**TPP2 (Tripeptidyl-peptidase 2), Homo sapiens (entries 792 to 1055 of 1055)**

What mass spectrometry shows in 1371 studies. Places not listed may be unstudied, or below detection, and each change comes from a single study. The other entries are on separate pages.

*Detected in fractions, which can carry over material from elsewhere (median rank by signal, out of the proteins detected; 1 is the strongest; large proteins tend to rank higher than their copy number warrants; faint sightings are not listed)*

- MIHA cells, extracellular vesicles | rank 96 of 1800 (1 study)
- red blood cells, membranes | rank 81 of 1100 (1 study)
- Huh7 cells, cytoplasm | rank 190 of 5700 (1 study)
- PLB-985 cells, extracellular vesicles | rank 100 of 1500 (1 study)
- fibroblasts, cytosol | rank 210 of 6100 (1 study)
- fibroblasts, cytosol (Homo sapiens with Murine respirovirus) | rank 220 of 5900 (1 study)
- PLB-985 cells, extracellular vesicles (Homo sapiens with Aspergillus fumigatus) | rank 110 of 1500 (1 study)
- melanoma cells, 40S ribosomal subunits | rank 66 of 460 (1 study)
- melanoma cells, 60S ribosomal subunits | rank 44 of 200 (1 study)
- MDA-MB-468 cells, culture medium | rank 160 of 2400 (1 study)
- MT-2 cells, culture medium (Homo sapiens with human T-lymphotropic virus 1) | rank 94 of 830 (1 study)
- retina, RIPA buffer extract | rank 220 of 4600 (1 study)
- metastatic melanoma tissue, extracellular vesicles | rank 260 of 6000 (1 study)
- U937 cells, culture medium | rank 160 of 2100 (1 study)
- A3.01 cells, extracellular vesicles | rank 99 of 770 (1 study)
- pancreatic cancer cell lines, culture medium | rank 240 of 4100 (1 study)
- fibroblasts, organelles | rank 300 of 6700 (1 study)
- MDA-MB-231 cells, culture medium | rank 200 of 2800 (2 studies, 140 to 260)
- liver, microsomes | rank 240 of 3800 (1 study)
- colorectal cancer cell lines, culture medium | rank 250 of 4100 (1 study)
- HEK293T cells, microsomes | rank 310 of 6400 (1 study)
- fibroblasts, organelles (Homo sapiens with Murine respirovirus) | rank 340 of 6700 (1 study)
- cancer-associated fibroblasts, culture medium | rank 290 of 4100 (1 study)
- SK-BR-3 cells, membranes | rank 220 of 2500 (1 study)
- MOLM-14 cells, extracellular vesicles | rank 250 of 2800 (1 study)
- endometrial tumor, extracellular vesicles | rank 140 of 900 (1 study)
- cerebral cortex, synaptoneurosomes | rank 350 of 5400 (1 study)
- HEK293T cells, gel filtration complex fractions | rank 190 of 1500 (1 study)
- SK-OV-3 cells, extracellular vesicles | rank 170 of 1200 (1 study)
- vascular smooth muscle cells, extracellular vesicles | rank 140 of 740 (1 study)
- fibroblasts, ribosomes | rank 100 of 380 (1 study)
- MDA-MB-231 cells, extracellular vesicles | rank 230 of 1800 (2 studies, 160 to 300)
- MDA-MB-231 cells, sheddome supernatant | rank 240 of 2100 (1 study)
- HEK293 cells, cytosol | rank 330 of 3500 (1 study)
- lung cancer cell lines, culture medium | rank 360 of 4100 (1 study)
- SW1573 cells, culture medium | rank 180 of 970 (1 study)
- hemodialysis filter membrane eluate, eluate | rank 180 of 1000 (1 study)
- HBEC34-KT cells, culture medium | rank 410 of 5000 (1 study)
- Jurkat cells, extracellular vesicles | rank 320 of 3100 (2 studies, 150 to 490)
- glioblastoma cells, culture medium | rank 290 of 2300 (2 studies, 98 to 480)
- RL95-2 cells, extracellular vesicles | rank 230 of 1400 (1 study)
- MCF-7 cells, extracellular vesicles | rank 270 of 2000 (1 study)
- SUIT-2 cells, culture medium | rank 270 of 1900 (1 study)
- LS1034 cells, culture medium | rank 470 of 5700 (1 study)
- brain microvascular endothelial cells, extracellular vesicles | rank 250 of 1500 (1 study)
- SiHa cells, cytoplasm | rank 300 of 2200 (1 study)
- RKO cells, culture medium | rank 300 of 2200 (1 study)
- K562 cells, NP-40-soluble fraction | rank 490 of 5400 (1 study)
- AMO-1 cells, cell surface | rank 340 of 2600 (3 studies, 160 to 460)
- H1703 cells, culture medium | rank 220 of 1100 (1 study)
- BJ fibroblasts, protein aggregates | rank 260 of 1500 (1 study)
- K562 cells, extracellular vesicles | rank 300 of 1700 (2 studies, 70 to 520)
- white matter, extracellular vesicles | rank 420 of 3500 (1 study)
- breast fibroblasts, extracellular vesicles | rank 250 of 1100 (1 study)
- blood, depleted of abundant proteins | rank 200 of 710 (1 study)
- HEK293 cells, soluble fraction | rank 480 of 4300 (1 study)
- breast adipose tissue, extracellular vesicles | rank 360 of 2300 (1 study)
- RT4 cells, amyloid fraction | rank 280 of 1300 (1 study)
- THP-1 cells, culture medium | rank 340 of 2000 (1 study)
- plasma cells, cell surface | rank 460 of 3500 (1 study)
- hippocampus, RIPA buffer extract | rank 510 of 4200 (1 study)
- brain microvascular endothelial cells, extracellular vesicles (Homo sapiens with Escherichia coli) | rank 270 of 1200 (1 study)
- angular gyrus, sarkosyl-insoluble fraction | rank 700 of 7500 (1 study)
- HPDE cells, culture medium | rank 360 of 2000 (1 study)
- platelets, secretome | rank 360 of 1900 (1 study)
- HT-29 cells, culture medium | rank 390 of 2200 (1 study)
- adipocytes, extracellular vesicles | rank 270 of 920 (1 study)
- LoVo cells, extracellular vesicles | rank 400 of 2000 (1 study)
- A431 cells, culture medium | rank 310 of 1100 (1 study)
- MHCCLM3 cells, extracellular vesicles | rank 360 of 1500 (1 study)
- MOLM-13 cells, mitochondria | rank 430 of 2100 (1 study)
- MM.1S cells, cell surface | rank 500 of 2900 (1 study)
- blood plasma, depleted of abundant proteins | rank 540 of 3100 (2 studies, 360 to 720)
- hippocampus, lysis buffer extract | rank 660 of 4300 (1 study)
- COLO 205 cells, culture medium | rank 480 of 2200 (1 study)
- T128 cells, cell surface | rank 540 of 2800 (1 study)
- Expi293F cells, extracellular vesicles | rank 560 of 2900 (1 study)
- LoVo cells, culture medium | rank 490 of 2100 (1 study)
- myotubes, culture medium | rank 540 of 2500 (1 study)
- SW480 cells, extracellular vesicles | rank 480 of 2000 (1 study)
- HEK293T cells, extracellular vesicles | rank 500 of 2100 (3 studies, 270 to 510)
- A549 cells, culture medium | rank 410 of 1400 (1 study)
- SW480 cells, culture medium | rank 690 of 3700 (2 studies, 490 to 880)
- fibroblasts, culture medium | rank 470 of 1700 (1 study)
- JEG-3 cells, extracellular vesicles | rank 470 of 1600 (1 study)
- HUVEC, culture medium | rank 650 of 3100 (1 study)
- MEG-01 cells, secretome | rank 570 of 2300 (1 study)
- rhabdomyosarcoma cells, membranes | rank 790 of 4500 (1 study)
- SH-SY5Y cells, mitochondria | rank 650 of 3000 (1 study)
- apoptotic bodies, extracellular vesicles | rank 570 of 2200 (1 study)
- Ewing sarcoma xenograft tumors, plasma membrane (Homo sapiens with Mus musculus) | rank 550 of 1800 (1 study)
- iPSC-derived astrocytes, extracellular vesicles (Homo sapiens with JC polyomavirus) | rank 770 of 3600 (1 study)
- HEK293 cells, polysome fractions 9-10 | rank 690 of 2900 (1 study)
- pancreatic ductal adenocarcinoma cells, secretome | rank 730 of 3100 (1 study)
- BLaER1 cells, chromatin | rank 920 of 4800 (1 study)
- iPSC-derived astrocytes, extracellular vesicles | rank 810 of 3600 (1 study)
- angular gyrus, Sarkosyl-soluble fraction | rank 850 of 4000 (1 study)
- pancreatic stellate cells, culture medium | rank 620 of 2100 (1 study)
- MDS-L cells, nucleus | rank 680 of 2400 (1 study)
- engineered vascular tissue, soluble extract | rank 1200 of 8100 (1 study)
- kidney organoids, cellular fraction | rank 900 of 4100 (1 study)
- MIA PaCa-2 cells, culture medium | rank 710 of 2600 (1 study)
- NGP cells, plasma membrane | rank 1000 of 5500 (1 study)
- virions (Human betaherpesvirus 5 with Homo sapiens) | rank 740 of 2800 (1 study)
- spinal cord, synaptoneurosomes | rank 1100 of 5500 (1 study)
- HEK293 cells, culture medium | rank 730 of 2500 (1 study)
- brain white matter, myelin | rank 1000 of 4600 (1 study)
- foreskin fibroblasts, cytoplasm | rank 1200 of 5900 (1 study)
- HEK293 cells, nucleoplasm | rank 970 of 4000 (1 study)
- PNT2 cells, membranes | rank 850 of 3000 (1 study)
- RPE1 cells, chromatin | rank 1000 of 4600 (1 study)
- IMR-90 cells, soluble fraction | rank 1400 of 7100 (1 study)
- IMR-90 cells, insoluble fraction | rank 1400 of 7300 (1 study)
- iPSC-derived cardiac fibroblast matrix, decellularized extracellular matrix | rank 1300 of 5700 (1 study)
- iPSC-derived motor neurons, synaptosomes | rank 990 of 3300 (1 study)
- HEK293F cells, cytoplasm | rank 1300 of 5700 (1 study)
- SH-SY5Y cells, plasma membrane | rank 1200 of 4600 (1 study)
- LAPC-4 cells, extracellular vesicles | rank 1400 of 5600 (1 study)
- neuroblastoma xenograft, plasma membrane | rank 1300 of 4500 (1 study)
- A549 cells, late endosomes (Homo sapiens with Influenza A virus) | rank 1700 of 7200 (1 study)
- fibroblasts, nucleus | rank 1700 of 6600 (1 study)
- fibroblasts, nucleus (Homo sapiens with Murine respirovirus) | rank 1800 of 6600 (1 study)
- engineered vascular tissue, ECM-enriched extract (guanidine) | rank 2000 of 7800 (1 study)
- A549 cells, early endosomes (Homo sapiens with Influenza A virus) | rank 2000 of 7400 (1 study)

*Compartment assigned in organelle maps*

- nucleus | U2OS cells, NCI-H1975 cells, NCI-H2009 cells, NCI-H727 cells, THP-1 cells

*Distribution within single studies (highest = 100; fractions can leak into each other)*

- HCC1187 cells 100, BT-549 cells 93, SK-BR-3 cells 88, HCC1937 cells 73, down to LCC2 cells 46
- induced pluripotent stem cells 100, neural progenitor cells 36
- foreskin fibroblasts 100, induced pluripotent stem cells 60, embryoid bodies 55
- PL-21 cells 100, Mono-Mac-6 cells 69, MM6 cells 66, U-937 cells 65, down to UT-7 cells 25
- foreskin fibroblasts 100, embryonic stem cells 89, 2102Ep cells 24
- SK-BR-3 cells membranes 100, PNT2 cells membranes 33, Caco-2 cells membranes 11
- MKN cells 100, NUGC cells 34, HFE cells 28
- Jurkat cells 100, SK-N-AS cells 75, CAL-33 cells 44, HEK293T cells 39
- stromal vascular fraction 100, white adipose tissue 66, adipocytes 32
- RPE1 cells 100, U2OS cells 66, HEK293T cells 63, HCT116 cells 57
- PLC/PRF/5 cells 100, SNU-387 cells 96, Hep3B cells 75, Huh7 cells 68, down to HLE cells 20
- LPS141 cells 100, SK-MEL-147 cells 89, K562 cells 86, A431 cells 76, down to MCF7 cells 33
- SW1990 cells 100, HPAC cells 85, AsPC-1 cells 56, Panc 10.05 cells 29, down to MIA PaCa-2 cells 16
- Jurkat cells 100, RKO cells 87, K562 cells 75, HepG2 cells 70, down to LNCaP cells 25
- PLC/PRF/5 cells 100, SNU-387 cells 95, Hep3B cells 75, Huh7 cells 68, down to HLE cells 20
- PANC-1 cells 100, PANC-1 and stellate cell co-culture 84, pancreatic stellate cells 39
- OVSAHO cells 100, IGROV1 cells 71, A2780 cells 66, SK-OV-3 cells 64, down to NIH:OVCAR-3 cells 35
- red blood cells 100, reticulocytes 51, bone marrow reticulocytes 41
- fractions of neural stem cells: cytosol 100, whole 85, nucleus 27
- BT-549 cells 100, MCF10A cells 49, MDA-MB-231 cells 41
- fractions of HEK293T cells: microsomes 100, whole 54, REEP5-positive ER membrane vesicles 34
- fractions of HEK293T cells: microsomes 100, SEC61b-positive ER membrane vesicles 45, whole 31
- fractions of MDA-MB-231 cells: blebbisomes 100, large extracellular vesicles 94, motile vesicles 85, small extracellular vesicles 25

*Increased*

- 22Rv1 prostate cancer cells vs benign RWPE-1 cells, both in MEM, in human 22Rv1 prostate cancer cells vs human RWPE-1 benign prostate epithelial cells: 2.3-fold (n=3)
- CR-1-31-B (10 nM, 36 h) vs DMSO, in human A375 melanoma cells: 1.6-fold (n=4)
- CR-1-31-B (10 nM, 36 h) vs DMSO, in BRAF-inhibitor-resistant human A375R melanoma cells selected with PLX4032: 1.5-fold (n=4)
- EBV infection (4 days) vs uninfected, in primary B cells isolated from human peripheral blood and cultured: 1.7-fold (n=3)
- EBV infection (7 days) vs uninfected, in primary B cells isolated from human peripheral blood and cultured: 1.8-fold (n=3)
- EBV infection (14 days) vs uninfected, in primary B cells isolated from human peripheral blood and cultured: 2-fold (n=3)
- EBV infection (28 days) vs uninfected, in primary B cells isolated from human peripheral blood and cultured: 1.8-fold (n=3)
- BT-549 triple-negative breast cancer cells vs non-tumorigenic MCF-10A cells, in human BT-549 breast cancer cells vs human MCF-10A breast epithelial cells: 2.1-fold (n=9)
- SARS-CoV-2 infection (24 h) vs mock, in human Calu-3 cells: 1.3-fold (n=3)
- 100 nM crenolanib vs DMSO control, in extracellular vesicles secreted by human MOLM-14 acute myeloid leukemia cells: 1.4-fold (n=3)
- 10 nM crenolanib plus 50 nM HPI-1 vs DMSO control, in extracellular vesicles secreted by human MOLM-14 acute myeloid leukemia cells: 1.4-fold (n=3)
- day 10 vs day 1 of differentiation, without IGF1, in primary human myotubes differentiated in culture from skeletal muscle myoblasts in serum-free medium: 1.6-fold (n=4)
- day 10 vs day 1 of differentiation, with IGF1, in primary human myotubes differentiated in culture from skeletal muscle myoblasts in serum-free medium: 1.9-fold (n=4)
- STAU1 knockdown vs control, in human RD embryonal rhabdomyosarcoma cells: 1.6-fold (n=3)
- erythrocytes vs circulating reticulocytes, in human erythrocytes isolated from peripheral blood vs human circulating reticulocytes isolated from peripheral blood: 2-fold (n=4)
- 2 days after wounding vs 1 day after wounding, in full-thickness skin biopsies from leg wounds of healthy older adults: 1.5-fold (n=14)
- 7 days after wounding vs 1 day after wounding, in full-thickness skin biopsies from leg wounds of healthy older adults: 1.4-fold (n=14)
- leiomyosarcoma vs undifferentiated pleomorphic sarcoma, in formalin-fixed paraffin-embedded soft tissue sarcoma tumours from patients: 2.6-fold (n=10)
- periprosthetic joint infection vs non-infectious arthroplasty failure, in sonicate fluid from arthroplasty components removed at revision surgery from people: 4.4-fold (n=24)
- MZ1-resistant vs parental, in human SUM159 breast cancer cells: 1.8-fold (n=4)
- SW620 vs SW480 cells, in human SW620 colorectal adenocarcinoma cells vs human SW480 colorectal adenocarcinoma cells: 1.3-fold (n=3)
- TNF plus cycloheximide (24 h) vs before treatment, in culture supernatant of human THP-1 cells: 1.6-fold (n=4)

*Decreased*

- 6-thioguanine vs untreated, in parental cells, in human A375 melanoma cells: 2.3-fold (n=3, technical repeats)
- HIV-1 and SARS-CoV-2 co-infection vs mock, in primary human brain astrocytes cultured from healthy cortical tissue: 1.3-fold (n=3)
- activated platelet-rich plasma vs platelet-poor plasma, in blood plasma fractions of elderly patients after depletion of abundant proteins: 10-fold (n=32)
- cortical organoids (IDMA medium) vs undifferentiated iPSCs, in 10-week cortical organoids differentiated from human induced pluripotent stem cells vs human induced pluripotent stem cells (UCLiOO017-A-1 line): 2-fold (n=3)
- cortical organoids (BrainPhys medium) vs undifferentiated iPSCs, in 10-week cortical organoids differentiated from human induced pluripotent stem cells vs human induced pluripotent stem cells (UCLiOO017-A-1 line): 1.7-fold (n=3)
- 120 days of differentiation vs undifferentiated stem cells, in human neocortex-derived neuroepithelial stem cell cultures: 1.5-fold (n=2)
- 3D bioreactor vs 2D plate culture, supermeres, in conditioned medium of human DiFi colorectal cancer cells: 2.3-fold (n=3)
- p53 signature vs FOXJ1-negative epithelium, in laser-microdissected epithelial cells from human fallopian tube lesions and high-grade serous carcinoma: 1.7-fold (n=5)
- 40 µM berberine vs DMSO control, in human HCT116 colon cancer cells: 2.1-fold (n=3, technical repeats)
- hypoxia (1% O2, 1 week) vs normoxia (21% O2), in human HEK293 wild-type cells: 1.8-fold (n=3)
- MLN4924 vs DMSO in cysteine-free medium, in human HEK293T cells: 1.7-fold (n=4)
- MARCHF6 knockout vs non-targeting control, in human HEK293T cells: 1.3-fold (n=3)
- narciclasine (24 h) vs DMSO, in human HMC3 microglial cells: 1.8-fold (n=3)
- MERS-CoV infection (24 h) vs mock, in human Huh7 hepatoma cells: 1.4-fold (n=3)
- induced hepatocytes vs iPSCs, both control, in induced hepatocytes differentiated from human iPSCs in culture vs human induced pluripotent stem cells: 2.5-fold (n=5)
- Ngn2-induced neurons (18 days) vs hiPSCs, in human hiPSC-derived Ngn2-induced neurons vs human hiPSCs: 2.1-fold (n=2)
- day 15 vs day 9 of differentiation, in human iPSC-derived NGN2-induced glial-free excitatory neurons (igNeurons) differentiated from iPSCs: 1.6-fold (n=3)
- day 40 neurons vs undifferentiated iPSCs, in human iPSC-derived NGN2-induced glial-free excitatory neurons (igNeurons) differentiated from iPSCs: 2.5-fold (n=3)
- pro-fibrotic conditions (no bFGF, higher seeding density) vs control (bFGF), in decellularized extracellular matrix deposited by iPSC-derived cardiac fibroblasts: 2.6-fold (n=3)
- day 7 of differentiation vs day 0 iPSCs, in human Ff-I01 iPSCs differentiated into hepatocyte-like cells in 2D culture: 2.1-fold (n=3)
- day 9 of differentiation vs day 0 iPSCs, in human Ff-I01 iPSCs differentiated into hepatocyte-like cells in 2D culture: 1.7-fold (n=3)
- day 11 of differentiation vs day 0 iPSCs, in human Ff-I01 iPSCs differentiated into hepatocyte-like cells in 2D culture: 2.3-fold (n=3)
- day 13 of differentiation vs day 0 iPSCs, in human Ff-I01 iPSCs differentiated into hepatocyte-like cells in 2D culture: 3.2-fold (n=3); this study has 2 more such comparisons
- ATP6V1E1 knockdown vs non-targeting control, in lysosomes isolated by Lyso-IP from human K562 CRISPRi cells (total lysosomal extract): 1.7-fold (n=3)
- hepatocellular carcinoma tumor vs adjacent non-tumor tissue, in liver tissue from patients with hepatocellular carcinoma: 2.3-fold (n=124)
- lymphocyte-rich hepatocellular carcinoma vs adjacent normal tissue, in formalin-fixed paraffin-embedded liver tissue from patients with hepatocellular carcinoma: 1.8-fold (n=13)
- hepatocellular carcinoma tumor vs adjacent non-tumorous liver, in immune cell-depleted cell pellets (tumor, hepatocyte and stromal cells) from liver tissue of patients with hepatocellular carcinoma: 1.9-fold (n=29)
- LNCaP prostate cancer cells vs benign RWPE-1 cells, both in MEM, in human LNCaP prostate cancer cells vs human RWPE-1 benign prostate epithelial cells: 2.6-fold (n=3)
- STARD7 shRNA knockdown vs control shRNA, in human MCF7 breast cancer cells: 1.7-fold (n=3)
- radioresistant vs parental (radiosensitive), in human MDA-MB-231 triple-negative breast cancer cells: 1.8-fold (n=3)
- neural progenitor cells vs pluripotent stem cells, in neural progenitor cells differentiated from human induced pluripotent stem cells vs human induced pluripotent stem cells: 2.7-fold (n=6)
- day 21 neural stem cells vs day 0 iPSCs, in 3D neural stem cell spheroids derived from human SBAD2 iPSCs by neural induction vs human SBAD2 induced pluripotent stem cells: 1.6-fold (n=5)
- vvDD-IL15 vaccinia virus infection vs mock, in human PANC-1 pancreatic carcinoma cells: 1.3-fold (n=4)
- vvDD-IL2 vaccinia virus infection vs mock, in human PANC-1 pancreatic carcinoma cells: 1.4-fold (n=4)
- day 18 vs day 0 of neuronal induction, 3D culture, in human ReNcell neural stem cells differentiated into neurons: 1.5-fold (n=2)
- differentiated vs undifferentiated, wild type, in human SH-SY5Y neuroblastoma cells: 1.7-fold (n=3)
- retinoic acid in 10% FBS for 6 days vs undifferentiated, in human SH-SY5Y neuroblastoma cells: 1.6-fold (n=3)
- retinoic acid then retinoic acid plus TPA in 10% FBS for 6 days vs undifferentiated, in human SH-SY5Y neuroblastoma cells: 1.5-fold (n=3)
- oxaliplatin vs untreated, both with scramble siRNA, in human SW620 colorectal cancer cells: 4.1-fold (n=3)
- oxaliplatin vs untreated, both with OGT knockdown, in human SW620 colorectal cancer cells: 4.3-fold (n=3)
- chronic vs acute stimulation at day 6, in in vitro stimulated primary human T cells: 1.6-fold (n=3)
- chronic vs acute stimulation at day 8, in in vitro stimulated primary human T cells: 2.3-fold (n=3)
- 32 °C vs 37 °C in non-silencing control cells, in human U-2 OS osteosarcoma cells: 1.6-fold (n=4)
- 32 °C vs 37 °C in CPSF6 knockdown cells, in human U-2 OS osteosarcoma cells: 1.6-fold (n=4)
- H2O2 (20 min) vs untreated, in chromatin fraction of human U2OS cells: 1.6-fold (n=4)
- TA shRNA knockdown vs wild type (10 days), in human WaGa Merkel cell carcinoma cells: 1.8-fold (n=3)
- etoposide-resistant WERI-ETOR vs parental WERI-RB1, in human WERI-RB1 retinoblastoma cells: 2.8-fold (n=5)

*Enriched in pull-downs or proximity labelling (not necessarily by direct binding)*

- anti-PD-L1 proximity biotinylation pull-down vs IgG1 isotype control, in streptavidin pull-downs of surface proximity-biotinylated proteins from human BLM melanoma cells: 3.8-fold (n=3)
- nanoparticle set A enrichment vs no nanoparticles, in human cerebrospinal fluid peptides in the flow-through of mixed-mode anion exchange glycopeptide enrichment: quantified only in Nanoparticle A (n=2)
- nanoparticle set B enrichment vs no nanoparticles, in human cerebrospinal fluid peptides in the flow-through of mixed-mode anion exchange glycopeptide enrichment: quantified only in Nanoparticle B (n=2)
- TCL1A antibody pull-down vs IgG isotype control, in immunoprecipitates from human chronic lymphocytic leukemia cells vs immunoprecipitates from human B-cell lysates: quantified only in CLL TCL1A IP (n=3)
- IL-12alpha co-IP vs empty vector, both UV-irradiated, in co-immunoprecipitates from transfected human cells: 12-fold (n=3)
- IL-23alpha co-IP vs empty vector, both UV-irradiated, in co-immunoprecipitates from transfected human cells: 12-fold (n=3)
- BirA-ADAR1 p110 vs BirA-GFP, both poly(I:C) treated, in BioID proximity-labeling pull-downs from human Flp-In T-REx 293 cells: quantified only in p110 poly(I:C) (n=3)
- anti-IGF2BP3 pull-down with RNase wash vs control IgG, DMSO vehicle, in anti-IGF2BP3 or control IgG immunoprecipitates from human HCT116 cells: 21-fold (n=3)
- wild-type Sec61b pull-down vs control pull-down, in Sec61b pull-downs from human HEK293 cells: 3.8-fold (n=2)
- EV RNA-tagged pull-down vs control, 3 h co-incubation, in RNA-binding protein pull-downs from human Jurkat T cells co-incubated with EVs from RBE cells: quantified only in EV RNA 3 h (n=3)

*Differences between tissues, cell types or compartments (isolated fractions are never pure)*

- embryonal carcinoma cells vs foreskin fibroblasts, in Homo sapiens: 4-fold lower (n=3)
- primary adipocytes vs stromal vascular fraction, in Homo sapiens: 3.1-fold lower (n=7)
- density fraction 4 (endo-lysosomal-enriched EVs) vs fraction 1 (plasma membrane-enriched EVs), in extracellular vesicles isolated by density gradient from postmortem brain tissue of individuals with Alzheimer's disease: 1.6-fold lower (n=8)
- density fraction 8 vs fraction 1, in extracellular vesicles isolated by density gradient from postmortem brain tissue of individuals with Alzheimer's disease: 1.8-fold lower (n=5)
- nucleus vs cytosol, resting cells, in Homo sapiens CD4+ T cells: 2.1-fold lower (n=3)
- membrane/organelle fraction vs cytosol, resting cells, in Homo sapiens CD4+ T cells: 2.7-fold lower (n=3)
- CD8+ T cells vs B cells, in Homo sapiens: 2.5-fold higher (n=4)
- isolated cerebral vessels vs bulk cortical tissue, in cortical brain tissue of healthy adult humans: 3.7-fold lower (n=4)
- supermeres vs extracellular vesicle pellet, 3D culture, in conditioned medium of human DiFi colorectal cancer cells: 8.5-fold lower (n=3)
- FOXJ1-positive vs FOXJ1-negative epithelium, in laser-microdissected epithelial cells from human fallopian tube lesions and high-grade serous carcinoma: 1.5-fold higher (n=25)
- fibroblasts vs iPSCs, in Homo sapiens: 1.7-fold higher (n=3)
- HCT116 vs HCT15 cells, both with BSA vehicle, in Homo sapiens: 1.9-fold lower (n=6)
- nuclear fraction vs cytoplasmic fraction, in Homo sapiens HEK293F cells: quantified only in cytoplasm input (n=4)
- microsomes vs cell lysate, in human HEK293T cells expressing cleavable epitope-tagged REEP5: 1.8-fold higher (n=3)
- microsomes vs cell lysate, in human HEK293T cells expressing cleavable epitope-tagged SEC61b: 3.1-fold higher (n=3)
- HT-29 cells vs iPSCs, in Homo sapiens: 1.4-fold higher (n=3)
- Huh-7 Lunet hepatoma cells vs HEK293 cells, in Homo sapiens: 1.7-fold higher (n=4)
- HUVECs vs iPSCs, in Homo sapiens: 1.8-fold lower (n=3)
- hiPS cells vs HEK293 cells, both carrying inducible KRAB-dCas9, in Homo sapiens: 1.7-fold higher (n=3)
- neurites vs somata, wild-type ZNF804A, in Homo sapiens iPSC-derived cortical neurons: 1.7-fold higher (n=5)
- KURAMOCHI vs OVSAHO cells, in Homo sapiens: 2-fold lower (n=6)
- MoVes vs small EVs, in extracellular vesicles from human MDA-MB-231 breast cancer cells: 3.5-fold higher (n=3)
- nucleus vs whole cell input, in human neural stem cells: 2.7-fold lower (n=4)
- nucleus vs cytosol, in human neural stem cells: 3.5-fold lower (n=4)
- large EVs vs small EVs, both from non-demented controls, in Homo sapiens prefrontal cortex: 2.9-fold lower (n=3, technical repeats)
- small extracellular vesicles vs cell lysate, in human SW480 colorectal cancer cells: 5-fold lower (n=3)
- large extracellular vesicles vs cell lysate, in human SW480 colorectal cancer cells: 3.8-fold lower (n=3)
- small extracellular vesicles vs cell lysate, in human SW620 colorectal cancer cells: 8.9-fold lower (n=3)
- large extracellular vesicles vs cell lysate, in human SW620 colorectal cancer cells: 3.1-fold lower (n=3)
- extruded nanovesicles vs whole cell lysate, in Homo sapiens trophectoderm stem cells: 14-fold lower (n=5)

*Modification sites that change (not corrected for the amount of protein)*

- K883 acetylation (P29144): MS-275 (3 µM, 24 h) vs untreated, in human HAP1 cells: 1.5-fold higher (n=3)
- S1039 phosphorylation (P29144): SCF (8 min) vs untreated, in human skin-derived mast cells cultured from skin: quantified only in SCF 8 min (n=3)
- S1039 phosphorylation (P29144): SCF (30 min) vs untreated, in human skin-derived mast cells cultured from skin: quantified only in SCF 30 min (n=3)
- S1039 phosphorylation (P29144): SCF (8 min) vs untreated, in human skin-derived mast cells cultured from foreskin tissue: quantified only in SCF 8 min (n=3)
- S1039 phosphorylation (P29144): SCF (30 min) vs untreated, in human skin-derived mast cells cultured from foreskin tissue: quantified only in SCF 30 min (n=3)
- Y1056 tyrosine phosphorylation (P29144): CSK inhibitor (15 min) vs DMSO, in human DOHH2 B-cell lymphoma cells: 1.8-fold lower (n=3)
- Y1056 tyrosine phosphorylation (P29144): CSK inhibitor (120 min) vs DMSO, in human DOHH2 B-cell lymphoma cells: 3.4-fold higher (n=3)